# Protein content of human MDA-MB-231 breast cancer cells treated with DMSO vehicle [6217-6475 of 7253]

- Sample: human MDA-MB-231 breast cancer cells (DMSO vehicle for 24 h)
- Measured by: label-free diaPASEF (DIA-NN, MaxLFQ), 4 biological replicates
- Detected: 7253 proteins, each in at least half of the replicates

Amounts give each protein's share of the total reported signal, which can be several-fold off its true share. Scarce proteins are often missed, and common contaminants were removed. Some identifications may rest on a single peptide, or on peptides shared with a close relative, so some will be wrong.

Gene,Name,Abundance (ppm),Found in
TREX1,Three-prime repair exonuclease 1,10,3/4
BRIP1,Fanconi anemia group J protein,10,4/4
TRIM44,Tripartite motif-containing protein 44,10,4/4
TRIM5,Tripartite motif-containing protein 5,10,4/4
SLC35B1,Solute carrier family 35 member B1,10,4/4
KDM5A,Lysine-specific demethylase 5A,10,4/4
DHDDS,Dehydrodolichyl diphosphate synthase complex subunit DHDDS,10,4/4
CEP135,Centrosomal protein of 135 kDa,10,4/4
HPS5,BLOC-2 complex member HPS5,10,4/4
MPDZ,Multiple PDZ domain protein,10,4/4
GTPBP8,GTP-binding protein 8,10,4/4
SEC61A2,Protein transport protein Sec61 subunit alpha isoform 2,10,4/4
HAUS1,HAUS augmin-like complex subunit 1,10,4/4
MTMR9,Myotubularin-related protein 9,10,4/4
FIGNL1,Fidgetin-like protein 1,10,4/4
ICAM2,Intercellular adhesion molecule 2,10,4/4
MSL2,E3 ubiquitin-protein ligase MSL2,9.9,4/4
PDK1,"[Pyruvate dehydrogenase (acetyl-transferring)] kinase isozyme 1, mitochondrial",9.9,4/4
CSNK1E,Casein kinase I isoform epsilon,9.9,4/4
IPO13,Importin-13,9.9,4/4
PKD2,Polycystin-2,9.9,4/4
SNUPN,Snurportin-1,9.9,4/4
TFE3,Transcription factor E3,9.9,4/4
NARF,Nuclear prelamin A recognition factor,9.9,3/4
BRD7,Bromodomain-containing protein 7,9.9,4/4
SGO1,Shugoshin 1,9.9,4/4
MPLKIP,M-phase-specific PLK1-interacting protein,9.9,4/4
ING5,Inhibitor of growth protein 5,9.9,4/4
NPAT,Protein NPAT,9.9,4/4
PIK3CD/PIK3CB,"Phosphatidylinositol 4,5-bisphosphate 3-kinase catalytic subunit delta isoform",9.8,4/4
AFTPH,Aftiphilin,9.8,4/4
FAS,Tumor necrosis factor receptor superfamily member 6,9.8,4/4
AFG1L,AFG1-like ATPase,9.8,4/4
ENC1,Ectoderm-neural cortex protein 1,9.8,4/4
SFR1,Swi5-dependent recombination DNA repair protein 1 homolog,9.8,4/4
ENOSF1,Mitochondrial enolase superfamily member 1,9.8,4/4
CD320,CD320 antigen,9.8,4/4
CCDC71L,Coiled-coil domain-containing protein 71L,9.8,4/4
SMIM12,Small integral membrane protein 12,9.8,4/4
TFPT,TCF3 fusion partner,9.8,4/4
ADGRG6,Adhesion G-protein coupled receptor G6,9.8,4/4
GBP2,Guanylate-binding protein 2,9.8,4/4
DTWD1,tRNA-uridine aminocarboxypropyltransferase 1,9.8,4/4
ARHGEF17,Rho guanine nucleotide exchange factor 17,9.8,4/4
FAM3A,Protein FAM3A,9.8,4/4
ARHGAP45,Rho GTPase-activating protein 45,9.8,4/4
PLCG2,"1-phosphatidylinositol 4,5-bisphosphate phosphodiesterase gamma-2",9.8,4/4
DCUN1D3,DCN1-like protein 3,9.7,4/4
SH3RF1,E3 ubiquitin-protein ligase SH3RF1,9.7,4/4
CREBBP,CREB-binding protein,9.7,4/4
NOMO2,BOS complex subunit NOMO2,9.7,4/4
ZFY/ZFX,Zinc finger Y-chromosomal protein,9.7,4/4
RB1CC1,RB1-inducible coiled-coil protein 1,9.7,4/4
TKFC,Triokinase/FMN cyclase,9.7,4/4
FAM169A,Soluble lamin-associated protein of 75 kDa,9.7,4/4
PTGS2,Prostaglandin G/H synthase 2,9.7,4/4
MKRN1,E3 ubiquitin-protein ligase makorin-1,9.7,4/4
RNF123,E3 ubiquitin-protein ligase RNF123,9.7,4/4
CDK2AP1,Cyclin-dependent kinase 2-associated protein 1,9.7,4/4
TMEM39B,Transmembrane protein 39B,9.7,4/4
MTHFS,5-formyltetrahydrofolate cyclo-ligase,9.6,4/4
C9JQL5,Putative dispanin subfamily A member 2d,9.6,3/4
ING3,Inhibitor of growth protein 3,9.6,4/4
CHPT1,Cholinephosphotransferase 1,9.6,4/4
ELOVL6,Very long chain fatty acid elongase 6,9.6,4/4
ARB2A,Cotranscriptional regulator ARB2A,9.6,4/4
INTS15,Integrator complex subunit 15,9.6,4/4
ASB3,Ankyrin repeat and SOCS box protein 3,9.6,4/4
SLF2,SMC5-SMC6 complex localization factor protein 2,9.6,4/4
DNAJB9,DnaJ homolog subfamily B member 9,9.6,3/4
FKBPL,FK506-binding protein-like,9.6,4/4
SLC25A44,Solute carrier family 25 member 44,9.6,4/4
LCMT2,tRNA wybutosine-synthesizing protein 4,9.6,4/4
CCDC167,Coiled-coil domain-containing protein 167,9.6,4/4
DENND11,DENN domain-containing protein 11,9.6,4/4
SIPA1L1,Signal-induced proliferation-associated 1-like protein 1,9.5,4/4
SHB,SH2 domain-containing adapter protein B,9.5,4/4
SLC2A3,"Solute carrier family 2, facilitated glucose transporter member 3",9.5,4/4
HSPA12A,Heat shock 70 kDa protein 12A,9.5,2/4
TBC1D22B,TBC1 domain family member 22B,9.5,4/4
EPC1,Enhancer of polycomb homolog 1,9.5,4/4
SNX19,Sorting nexin-19,9.5,3/4
DTX3L,E3 ubiquitin-protein ligase DTX3L,9.5,4/4
ORAI1,Calcium release-activated calcium channel protein 1,9.5,3/4
NCOA6,Nuclear receptor coactivator 6,9.5,4/4
ATL1,Atlastin-1,9.5,4/4
TCIRG1/ATP6V0A1/ATP6V0A2,V-type proton ATPase 116 kDa subunit a 3,9.5,4/4
HPR,Haptoglobin-related protein,9.5,4/4
KIAA0586,Protein TALPID3,9.5,3/4
ENGASE,Cytosolic endo-beta-N-acetylglucosaminidase,9.4,3/4
FUNDC1,FUN14 domain-containing protein 1,9.4,4/4
KIF13A/KIF13B,Kinesin-like protein KIF13A,9.4,4/4
GAA,Lysosomal alpha-glucosidase,9.4,4/4
TCF25,Ribosome quality control complex subunit TCF25,9.4,4/4
POLR1H,DNA-directed RNA polymerase I subunit RPA12,9.4,4/4
E2F4,Transcription factor E2F4,9.4,4/4
ZSCAN18,Zinc finger and SCAN domain-containing protein 18,9.4,4/4
MIS12,Protein MIS12 homolog,9.4,4/4
SORBS2,Sorbin and SH3 domain-containing protein 2,9.4,4/4
KDM4A,Lysine-specific demethylase 4A,9.4,4/4
LRATD2,Protein LRATD2,9.4,4/4
ERCC5,DNA excision repair protein ERCC-5,9.4,4/4
TUFT1,Tuftelin,9.4,4/4
CCND3,G1/S-specific cyclin-D3,9.4,4/4
PIAS2,E3 SUMO-protein ligase PIAS2,9.4,3/4
SCNM1,Sodium channel modifier 1,9.4,4/4
WDR20,WD repeat-containing protein 20,9.4,4/4
TTF2,Transcription termination factor 2,9.3,4/4
AGPAT3,1-acyl-sn-glycerol-3-phosphate acyltransferase gamma,9.3,4/4
LCOR,Ligand-dependent corepressor,9.3,4/4
RNF220,E3 ubiquitin-protein ligase RNF220,9.3,3/4
TWSG1,Twisted gastrulation protein homolog 1,9.3,4/4
ARSB,Arylsulfatase B,9.3,4/4
RLIM,E3 ubiquitin-protein ligase RLIM,9.3,4/4
MEF2D,Myocyte-specific enhancer factor 2D,9.3,4/4
CHD6/CHD8,Chromodomain-helicase-DNA-binding protein 6,9.3,2/4
DUSP1,Dual specificity protein phosphatase 1,9.3,3/4
SLC25A30,Kidney mitochondrial carrier protein 1,9.3,4/4
DGCR8,Microprocessor complex subunit DGCR8,9.3,4/4
DDX60L,Probable ATP-dependent RNA helicase DDX60-like,9.3,4/4
SECISBP2L,Selenocysteine insertion sequence-binding protein 2-like,9.3,4/4
SOWAHC,Ankyrin repeat domain-containing protein SOWAHC,9.3,4/4
SFT2D3,Vesicle transport protein SFT2C,9.3,4/4
WWTR1,WW domain-containing transcription regulator protein 1,9.3,4/4
C1orf226,Uncharacterized protein C1orf226,9.3,4/4
SETD2,Histone-lysine N-methyltransferase SETD2,9.3,4/4
DPCD,Protein DPCD,9.3,4/4
DDX19B,ATP-dependent RNA helicase DDX19B,9.3,4/4
MTFR1,Mitochondrial fission regulator 1,9.3,3/4
MAD2L2,Mitotic spindle assembly checkpoint protein MAD2B,9.2,3/4
SCAP,Sterol regulatory element-binding protein cleavage-activating protein,9.2,4/4
DVL3,Segment polarity protein dishevelled homolog DVL-3,9.2,4/4
ZCCHC10,Zinc finger CCHC domain-containing protein 10,9.2,4/4
PANX1,Pannexin-1,9.2,4/4
ZNHIT3,Zinc finger HIT domain-containing protein 3,9.2,4/4
MRM2,"rRNA methyltransferase 2, mitochondrial",9.2,3/4
EPB41L5,Band 4.1-like protein 5,9.2,4/4
EVI2A,Protein EVI2A,9.2,4/4
IFT56,Intraflagellar transport protein 56,9.2,4/4
MAP4K3,Mitogen-activated protein kinase kinase kinase kinase 3,9.1,4/4
TGS1,Trimethylguanosine synthase,9.1,4/4
COX11,"Cytochrome c oxidase assembly protein COX11, mitochondrial",9.1,4/4
SYT1,Synaptotagmin-1,9.1,4/4
EIF2AK3,Eukaryotic translation initiation factor 2-alpha kinase 3,9.1,4/4
PPIP5K1,Inositol hexakisphosphate and diphosphoinositol-pentakisphosphate kinase 1,9.1,3/4
PCDHB2/PCDHGB1,Protocadherin beta-2,9.1,4/4
PDE1C,"Dual specificity calcium/calmodulin-dependent 3',5'-cyclic nucleotide phosphodiesterase 1C",9.1,4/4
TRAFD1,TRAF-type zinc finger domain-containing protein 1,9.1,4/4
SOX13,Transcription factor SOX-13,9.1,4/4
SYNE1,Nesprin-1,9.1,4/4
ATF7,Cyclic AMP-dependent transcription factor ATF-7,9.1,4/4
ARID4A,AT-rich interactive domain-containing protein 4A,9.1,4/4
ZNF146,Zinc finger protein OZF,9.1,4/4
LRRC14,Leucine-rich repeat-containing protein 14,9.1,4/4
TMEM101,Transmembrane protein 101,9.1,4/4
CD99,CD99 antigen,9,4/4
LOX,Protein-lysine 6-oxidase,9,4/4
TTC28,Tetratricopeptide repeat protein 28,9,4/4
RHBDF2,Inactive rhomboid protein 2,9,4/4
SPRY1,Protein sprouty homolog 1,9,4/4
GPAM,"Glycerol-3-phosphate acyltransferase 1, mitochondrial",9,4/4
ASXL2,Putative Polycomb group protein ASXL2,9,4/4
CCDC186,Coiled-coil domain-containing protein 186,9,4/4
PLD1,Phospholipase D1,9,4/4
KLHL5,Kelch-like protein 5,9,4/4
DHX34,Probable ATP-dependent RNA helicase DHX34,9,4/4
AFAP1L2,Actin filament-associated protein 1-like 2,8.9,4/4
GJA1,Gap junction alpha-1 protein,8.9,4/4
UBE2E2,Ubiquitin-conjugating enzyme E2 E2,8.9,4/4
BMPR1A,Bone morphogenetic protein receptor type-1A,8.9,4/4
CAPN5,Calpain-5,8.9,4/4
MAPRE3,Microtubule-associated protein RP/EB family member 3,8.9,4/4
LSR,Lipolysis-stimulated lipoprotein receptor,8.9,4/4
VWA8,von Willebrand factor A domain-containing protein 8,8.9,4/4
PACC1,Proton-activated chloride channel,8.9,4/4
RGMB,Repulsive guidance molecule B,8.9,4/4
ZCCHC9,Zinc finger CCHC domain-containing protein 9,8.9,4/4
PDZD8,PDZ domain-containing protein 8,8.9,4/4
C19orf47,Uncharacterized protein C19orf47,8.9,4/4
LIX1L,LIX1-like protein,8.9,3/4
STIL,SCL-interrupting locus protein,8.9,4/4
WDR73,Integrator complex assembly factor WDR73,8.9,4/4
GPC1,Glypican-1,8.9,4/4
SOS1,Son of sevenless homolog 1,8.9,4/4
IRF2,Interferon regulatory factor 2,8.9,4/4
ZMYM2,Zinc finger MYM-type protein 2,8.9,4/4
SBF1,Myotubularin-related protein 5,8.9,4/4
LAMA5,Laminin subunit alpha-5,8.9,4/4
CDKN1A,Cyclin-dependent kinase inhibitor 1,8.9,4/4
TRIM11,E3 ubiquitin-protein ligase TRIM11,8.9,4/4
DNAJC15,DnaJ homolog subfamily C member 15,8.9,4/4
RNF121,E3 ubiquitin ligase RNF121,8.9,4/4
PIBF1,Progesterone-induced-blocking factor 1,8.9,4/4
ZNF512B,Zinc finger protein 512B,8.8,4/4
GLRX5,"Glutaredoxin-related protein 5, mitochondrial",8.8,4/4
ARL6,ADP-ribosylation factor-like protein 6,8.8,4/4
CUEDC1,CUE domain-containing protein 1,8.8,4/4
MYO5B/MYO5A,Unconventional myosin-Vb,8.8,3/4
SKIC2,Superkiller complex protein 2,8.8,4/4
ABL1,Tyrosine-protein kinase ABL1,8.8,4/4
C2orf69,Mitochondrial protein C2orf69,8.8,3/4
TMCC3,Transmembrane and coiled-coil domain protein 3,8.8,4/4
MARCHF6,E3 ubiquitin-protein ligase MARCHF6,8.8,4/4
RASSF8,Ras association domain-containing protein 8,8.8,3/4
BANP,Protein BANP,8.8,4/4
CDK5RAP2,CDK5 regulatory subunit-associated protein 2,8.8,4/4
ZNF609,Zinc finger protein 609,8.7,4/4
CARD8,Caspase recruitment domain-containing protein 8,8.7,4/4
HEXIM2,Protein HEXIM2,8.7,4/4
ARHGEF11,Rho guanine nucleotide exchange factor 11,8.7,4/4
STEAP1B/STEAP1,STEAP family member 1B,8.7,2/4
PLEKHO2,Pleckstrin homology domain-containing family O member 2,8.7,4/4
RHOBTB3,Rho-related BTB domain-containing protein 3,8.7,4/4
OBSL1,Obscurin-like protein 1,8.7,4/4
C1orf174,UPF0688 protein C1orf174,8.7,4/4
CLOCK,Circadian locomoter output cycles protein kaput,8.7,3/4
DNM1,Dynamin-1,8.7,4/4
MARF1,Meiosis regulator and mRNA stability factor 1,8.7,4/4
GK,Glycerol kinase,8.7,4/4
GPR180,Integral membrane protein GPR180,8.7,4/4
ZNF451,E3 SUMO-protein ligase ZNF451,8.7,4/4
TOR3A,Torsin-3A,8.7,4/4
AHDC1,Transcription factor Gibbin,8.7,4/4
CCNYL1,Cyclin-Y-like protein 1,8.7,4/4
CAMKK2,Calcium/calmodulin-dependent protein kinase kinase 2,8.7,4/4
F2R,Proteinase-activated receptor 1,8.7,4/4
HIRA,Protein HIRA,8.6,4/4
KLF16,Krueppel-like factor 16,8.6,4/4
PRKAR1B,cAMP-dependent protein kinase type I-beta regulatory subunit,8.6,4/4
POLB,DNA polymerase beta,8.6,4/4
PPP1R3D,Protein phosphatase 1 regulatory subunit 3D,8.6,4/4
GDAP1,Ganglioside-induced differentiation-associated protein 1,8.6,4/4
PARP10,Protein mono-ADP-ribosyltransferase PARP10,8.6,3/4
DNAJB2,DnaJ homolog subfamily B member 2,8.6,4/4
GATAD1,GATA zinc finger domain-containing protein 1,8.6,4/4
ABCB6,ATP-binding cassette sub-family B member 6,8.6,4/4
BACH1,Transcription regulator protein BACH1,8.6,4/4
RPAP2,Putative RNA polymerase II subunit B1 CTD phosphatase RPAP2,8.6,4/4
UBL7,Ubiquitin-like protein 7,8.6,4/4
KLHDC2,Kelch domain-containing protein 2,8.6,4/4
SP2,Transcription factor Sp2,8.5,4/4
PI4K2B,Phosphatidylinositol 4-kinase type 2-beta,8.5,4/4
CTDSPL,CTD small phosphatase-like protein,8.5,4/4
ALKBH1,Nucleic acid dioxygenase ALKBH1,8.5,3/4
NIPA1,Magnesium transporter NIPA1,8.5,4/4
PIEZO1,Piezo-type mechanosensitive ion channel component 1,8.5,4/4
MYO5C/MYO5B/MYO5A,Unconventional myosin-Vc,8.5,4/4
SPPL2B,Signal peptide peptidase-like 2B,8.5,4/4
ODF2,Outer dense fiber protein 2,8.5,4/4
RTTN,Rotatin,8.5,4/4
AP4E1,AP-4 complex subunit epsilon-1,8.5,4/4
APBA3,Amyloid-beta A4 precursor protein-binding family A member 3,8.5,3/4
NPRL3,GATOR1 complex protein NPRL3,8.5,4/4
AMZ2,Archaemetzincin-2,8.5,4/4
PCCA,"Propionyl-CoA carboxylase alpha chain, mitochondrial",8.5,4/4
ZNF629,Zinc finger protein 629,8.5,4/4
WRAP73,WD repeat-containing protein WRAP73,8.5,4/4
ABCC5,ATP-binding cassette sub-family C member 5,8.5,4/4
SLC12A7,Solute carrier family 12 member 7,8.5,3/4